Protein content of extracellular vesicles from the human hepatocellular carcinoma line MHCC97L [1-364 of 1456]

MHCC97L is a human hepatocellular carcinoma cell line with low metastatic potential. Extracellular vesicles were purified from its culture medium by differential ultracentrifugation and analysed by label-free LC-MS/MS. The study examined these vesicles for proteins, such as the basement membrane protein nidogen 1, that might prepare the lung for metastasis.

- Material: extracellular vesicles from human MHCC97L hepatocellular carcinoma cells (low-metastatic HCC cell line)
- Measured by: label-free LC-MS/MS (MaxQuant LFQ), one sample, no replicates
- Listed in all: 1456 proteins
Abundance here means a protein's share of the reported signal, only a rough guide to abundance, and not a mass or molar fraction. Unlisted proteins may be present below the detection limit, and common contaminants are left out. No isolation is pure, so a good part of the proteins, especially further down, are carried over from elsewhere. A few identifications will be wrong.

rank	symbol	protein_id	amount (%)
1	GAPDH	P04406	6.8
2	PKM	P14618	6.8
3	G6PD	P11413	3.7
4	AKR1B10	O60218	2.9
5	FASN	P49327	2.8
6	UGDH	O60701	2.3
7	ACTB	P60709	2.3
8	NAMPT	P43490	2
9	HSP90AA1	P07900	1.9
10	CLTC	Q00610	1.8
11	AKR1C1	Q04828	1.8
12	AKR1B1	P15121	1.7
13	LGALS3BP	Q08380	1.7
14	TUBB4B	P68371	1.6
15	FN1	B7ZLE5	1.5
16	MVP	Q14764	1.4
17	HSPA1A/HSPA1B	P0DMV8	1.3
18	HSPA8	P11142	1.3
19	PGK1	P00558	1.2
20	TUBA1B	P68363	1.2
21	EEF1A1	P68104	1.2
22	EEF2	P13639	1.1
23	HSP90AB1	P08238	1.1
24	Q59GM9	Q59GM9	1.1
25	TKT	P29401	1
26	ALDH1A1	P00352	0.86
27	ALDH3A1	P30838	0.77
28	ENO1	P06733	0.77
29	MYH9	P35579	0.76
30	FLNA	P21333	0.69
31	UBA1	P22314	0.64
32	HSP90B1	P14625	0.63
33	GPI	P06744	0.61
34	RAN	P62826	0.53
35	PGAM1	P18669	0.51
36	TLN1	Q9Y490	0.48
37	PLEC	Q15149	0.46
38	AHCY	P23526	0.44
39	EEF1G	P26641	0.43
40	MET	P08581	0.43
41	FLNB	O75369	0.42
42	CCT2	P78371	0.42
43	DYNC1H1	Q14204	0.41
44	RACK1	P63244	0.41
45	P4HB	P07237	0.39
46	CCT5	P48643	0.38
47	CBR1	P16152	0.36
48	AKR1C3	P42330	0.33
49	WDR1	O75083	0.32
50	CCT3	P49368	0.31
51	TCP1	P17987	0.31
52	EIF4A1	P60842	0.3
53	PTGR1	Q14914	0.3
54	TPI1	P60174	0.29
55	VCP	P55072	0.29
56	GANAB	Q14697	0.29
57	CCT6A	P40227	0.29
58	CLIC1	O00299	0.29
59	TUBB	P07437	0.29
60	DPYSL2	Q16555	0.29
61	KRT8	P05787	0.27
62	PDIA3	P30101	0.26
63	RPSA	P08865	0.26
64	LGALS4	P56470	0.26
65	YWHAZ	P63104	0.26
66	CCT8	P50990	0.26
67	ACTR3	P61158	0.25
68	DHX9	Q08211	0.25
69	EIF6	P56537	0.25
70	PGD	P52209	0.25
71	ACTC1/ACTA1	P68032	0.24
72	ACLY	P53396	0.24
73	KYNU	Q16719	0.22
74	CLU	P10909	0.22
75	PPIA	P62937	0.22
76	EPRS1	P07814	0.22
77	PA2G4	Q9UQ80	0.21
78	CCT4	P50991	0.2
79	CCT7	Q99832	0.2
80	PRDX1	Q06830	0.2
81	HSPA4	P34932	0.2
82	GARS1	P41250	0.19
83	CAP1	Q01518	0.19
84	POSTN	A0A024RDT5	0.18
85	PPP1CB	P62140	0.18
86	ACTR2	P61160	0.17
87	HNRNPK	P61978	0.17
88	NARS1	O43776	0.16
89	CORO1C	Q9ULV4	0.16
90	EEF1D	P29692	0.15
91	RAP1B/RAP1BL	P61224	0.15
92	GFPT1	Q06210	0.15
93	ANXA2/ANXA2P2	P07355	0.15
94	IARS1	P41252	0.15
95	EIF3A	Q14152	0.15
96	GDI1	P31150	0.14
97	SDCBP	O00560	0.14
98	PPP2R1A	P30153	0.14
99	YWHAE	P62258	0.14
100	EIF3L	Q9Y262	0.14
101	MDH2	P40926	0.14
102	RBBP4	Q09028	0.13
103	CD9	P21926	0.13
104	ARF1	P84077	0.13
105	CSE1L	P55060	0.13
106	CFL1	P23528	0.13
107	OLA1	Q9NTK5	0.13
108	LDHA	P00338	0.13
109	FSCN1	Q16658	0.13
110	KPNB1	Q14974	0.12
111	NIBAN2	Q96TA1	0.12
112	PRPF19	Q9UMS4	0.12
113	EPHX1	P07099	0.12
114	STRAP	Q9Y3F4	0.12
115	PRMT1	Q99873	0.12
116	HSPA5	P11021	0.12
117	ATIC	P31939	0.12
118	SND1	Q7KZF4	0.11
119	VARS1	P26640	0.11
120	PAFAH1B1	P43034	0.11
121	LDHB	P07195	0.11
122	MIF	P14174	0.11
123	PDCD6IP	Q8WUM4	0.11
124	XRCC5	P13010	0.11
125	COPA	P53621	0.11
126	PSAT1	Q9Y617	0.11
127	MYL6	G8JLA2	0.11
128	RTCB	Q9Y3I0	0.11
129	AKR1A1	P14550	0.11
130	XPO1	O14980	0.1
131	DARS1	P14868	0.1
132	GBE1	Q04446	0.1
133	AKR1D1	P51857	0.1
134	GNB2	P62879	0.1
135	EIF3C/EIF3CL	Q99613	0.099
136	YWHAG	P61981	0.098
137	SNRNP200	O75643	0.098
138	S100A4	P26447	0.097
139	MAPK1	P28482	0.096
140	ARPC2	O15144	0.096
141	HNRNPL	P14866	0.096
142	RPLP0	P05388	0.096
143	PARP4	Q9UKK3	0.094
144	FKBP4	Q02790	0.093
145	PRKDC	P78527	0.093
146	EEF1A2	Q05639	0.093
147	XRCC6	P12956	0.093
148	COPG1	Q9Y678	0.091
149	EIF2S3/EIF2S3B	P41091	0.091
150	YWHAQ	P27348	0.09
151	TARS1	P26639	0.087
152	RPL10A	P62906	0.087
153	CRYZ	Q08257	0.086
154	EIF3B	P55884	0.086
155	TES	Q9UGI8	0.086
156	COPB2	P35606	0.085
157	ALDH9A1	P49189	0.085
158	RARS1	P54136	0.085
159	GMPS	P49915	0.083
160	TUBB3	Q13509	0.08
161	BUB3	O43684	0.08
162	IPO7	O95373	0.08
163	EZR	P15311	0.079
164	SERPINE2	B4DMR3	0.079
165	TALDO1	P37837	0.079
166	A0A1W2PNV4	A0A1W2PNV4	0.078
167	KRT18	P05783	0.077
168	C3	P01024	0.077
169	RPS27A	P62979	0.077
170	NMT1	P30419	0.076
171	EML4	Q9HC35	0.076
172	H2BC12/H2BC12L	O60814	0.075
173	SEPT9	A0A024R8V0	0.074
174	ACTR1A	P61163	0.073
175	DDX17	Q92841	0.072
176	RPS3	P23396	0.071
177	COPB1	P53618	0.07
178	HSPH1	Q92598	0.069
179	B4DPV7	B4DPV7	0.069
180	NDRG1	Q92597	0.069
181	ADH5	P11766	0.069
182	HSPB1	P04792	0.068
183	HYOU1	Q9Y4L1	0.068
184	SEPTIN2	Q15019	0.067
185	GNB1	P62873	0.067
186	PPP2CA	P67775	0.065
187	TAGLN2	P37802	0.065
188	UBR4	Q5T4S7	0.064
189	ACO1	P21399	0.063
190	TUBA1C	Q9BQE3	0.063
191	HUWE1	Q7Z6Z7	0.063
192	EIF2S1	P05198	0.063
193	PYGL	P06737	0.063
194	SEPTIN11	Q9NVA2	0.062
195	UCHL1	P09936	0.061
196	VPS35	Q96QK1	0.061
197	NIT2	Q9NQR4	0.06
198	DNM1L	O00429	0.06
199	RHOA	P61586	0.06
200	PFN1	P07737	0.059
201	PLOD3	O60568	0.059
202	CDC42	P60953	0.059
203	SF3B3	Q15393	0.059
204	PGM1	P36871	0.059
205	EHD1	Q9H4M9	0.059
206	RUVBL1	Q9Y265	0.058
207	PTGES3	Q15185	0.058
208	USP14	P54578	0.058
209	TUBA4A	P68366	0.058
210	RAC1	P63000	0.057
211	DDX39B	Q13838	0.057
212	CAND1	Q86VP6	0.057
213	EEF1B2	P24534	0.056
214	RPL12	P30050	0.056
215	EIF3E	P60228	0.055
216	ARPC4	P59998	0.055
217	PSMD13	Q9UNM6	0.054
218	PSMC3	P17980	0.054
219	EIF3D	O15371	0.053
220	HNRNPA1/HNRNPA1L3	P09651	0.053
221	PCYT2	Q99447	0.053
222	PPP1CA	P62136	0.052
223	PSMD2	Q13200	0.052
224	FERMT3	Q86UX7	0.052
225	SRM	P19623	0.051
226	EIF4A3	P38919	0.051
227	NANS	Q9NR45	0.051
228	AARS1	P49588	0.051
229	IQGAP1	P46940	0.05
230	ENO2	P09104	0.05
231	SARS1	P49591	0.049
232	LGALS1	P09382	0.048
233	RUVBL2	Q9Y230	0.048
234	TFRC	P02786	0.048
235	PSMC5	P62195	0.048
236	SEC31A	O94979	0.048
237	OTUB1	Q96FW1	0.047
238	EIF3F	O00303	0.047
239	B4E1R7	B4E1R7	0.047
240	MEMO1	Q9Y316	0.047
241	RAB7A	P51149	0.046
242	NT5C	Q8TCD5	0.046
243	PSMC4	P43686	0.046
244	SEPTIN7	Q16181	0.045
245	SFN	P31947	0.045
246	GCLM	P48507	0.045
247	RAB1A	P62820	0.045
248	TNPO1	Q92973	0.045
249	MTHFD1	P11586	0.045
250	SRC	P12931	0.045
251	NPM1	P06748	0.045
252	SEC23A	Q15436	0.044
253	DNM2	P50570	0.044
254	RPLP2	P05387	0.044
255	EIF5A/EIF5AL1/EIF5A2	P63241	0.043
256	FARSB	Q9NSD9	0.043
257	PSMD3	O43242	0.043
258	H4C1	P62805	0.043
259	LRP1	Q07954	0.043
260	EIF3I	Q13347	0.042
261	CALR	P27797	0.042
262	NAA15	Q9BXJ9	0.042
263	PSMD1	Q99460	0.042
264	PSMC6	P62333	0.042
265	PSMC2	P35998	0.042
266	USP7	Q93009	0.041
267	PSMD11	O00231	0.041
268	SSB	P05455	0.041
269	ATP5F1B	P06576	0.041
270	RCC2	Q9P258	0.041
271	ACTL6A	O96019	0.041
272	GRHPR	Q9UBQ7	0.04
273	UBA2	Q9UBT2	0.04
274	PLOD1	Q02809	0.04
275	NID1	P14543	0.04
276	ROCK2	O75116	0.04
277	APEX1	P27695	0.04
278	ESD	P10768	0.04
279	DHX15	O43143	0.039
280	TTLL12	Q14166	0.039
281	CAV1	Q03135	0.039
282	BPNT1	O95861	0.039
283	CPOX	P36551	0.038
284	SEC13	P55735	0.038
285	B4DE59	B4DE59	0.037
286	RBBP7	Q16576	0.037
287	ARPC1B	O15143	0.037
288	PRMT5	O14744	0.037
289	CALM2/CALM1/CALM3	P0DP24	0.037
290	THBS4	P35443	0.037
291	DDX1	Q92499	0.037
292	GCLC	P48506	0.036
293	RPS2	P15880	0.036
294	ANXA4	P09525	0.035
295	NUTF2	P61970	0.035
296	AGRN	A0A494C0G5	0.035
297	QARS1	P47897	0.035
298	SERPINE1	P05121	0.035
299	DDB1	Q16531	0.035
300	YWHAB	P31946	0.035
301	HNRNPU	Q00839	0.035
302	RPLP1	P05386	0.035
303	ABCE1	P61221	0.034
304	PPP2R2A	P63151	0.034
305	LARS1	Q9P2J5	0.034
306	S100A11	P31949	0.034
307	ELOC	Q15369	0.033
308	XRN2	Q9H0D6	0.033
309	KIF5B	P33176	0.033
310	PABPC1	P11940	0.033
311	RNH1	P13489	0.033
312	EIF3M	Q7L2H7	0.033
313	HNRNPR	O43390	0.033
314	GBA1	P04062	0.033
315	SPON2	Q9BUD6	0.033
316	PFKP	Q01813	0.033
317	CHORDC1	Q9UHD1	0.033
318	KRT20	P35900	0.033
319	ATP1A1	P05023	0.032
320	AGR2	O95994	0.032
321	CAV2	P51636	0.032
322	KARS1	Q15046	0.032
323	XPOT	O43592	0.032
324	CMBL	Q96DG6	0.032
325	CORO1B	Q9BR76	0.032
326	PRDX2	P32119	0.032
327	NAPA	P54920	0.032
328	COL6A1	P12109	0.032
329	RAB11B/RAB11A	Q15907	0.031
330	RPL5	P46777	0.031
331	KHDRBS1	Q07666	0.031
332	APOE	P02649	0.031
333	NPEPPS	P55786	0.031
334	SPR	P35270	0.031
335	ADSS2	P30520	0.031
336	EIF4E	P06730	0.031
337	RAB14	P61106	0.031
338	UBA3	Q8TBC4	0.03
339	PDXK	O00764	0.03
340	CTPS1	P17812	0.03
341	SHMT1	P34896	0.03
342	COLGALT1	Q8NBJ5	0.03
343	CEMIP	Q8WUJ3	0.03
344	HDAC1	Q13547	0.03
345	CLIC4	Q9Y696	0.03
346	DCTN1	Q14203	0.03
347	RSU1	Q15404	0.03
348	SLC3A2	P08195	0.029
349	XPNPEP1	Q9NQW7	0.029
350	MAT2A	P31153	0.029
351	SERPINH1	P50454	0.028
352	NUDCD1	Q96RS6	0.028
353	PRDX6	P30041	0.028
354	AKR1C2	P52895	0.028
355	PSMC1	P62191	0.028
356	RPS4X	P62701	0.028
357	PSMD6	Q15008	0.028
358	PHGDH	O43175	0.028
359	ATP6V1A	P38606	0.028
360	YARS1	P54577	0.028
361	SNRPD1	P62314	0.028
362	NAP1L1	P55209	0.028
363	SHMT2	P34897	0.028
364	GRWD1	Q9BQ67	0.027

Glycolytic enzymes (GAPDH, pyruvate kinase, PGK1, enolase) and the pentose phosphate enzymes G6PD and transketolase rank near the top, together with aldo-keto reductases AKR1B10, AKR1B1 and AKR1C1. The hepatocyte growth factor receptor MET is also prominent. Vesicle pellets from ultracentrifugation can include co-sedimenting secreted proteins.